Felis catus RPS6 – Small ribosomal subunit protein eS6

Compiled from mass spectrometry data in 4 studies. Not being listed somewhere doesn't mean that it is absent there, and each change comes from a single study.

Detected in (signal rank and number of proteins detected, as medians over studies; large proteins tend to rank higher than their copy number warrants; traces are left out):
* oocytes; rank 540 of 3200 (1 study)
* renal cortex; rank 1200 of 2600 (1 study)
* connective tissue; rank 990 of 1800 (1 study)
* renal medulla; rank 1200 of 2400 (1 study)
* blood serum; rank 1000 of 1600 (1 study)
* skeletal muscle; rank 1400 of 2100 (1 study)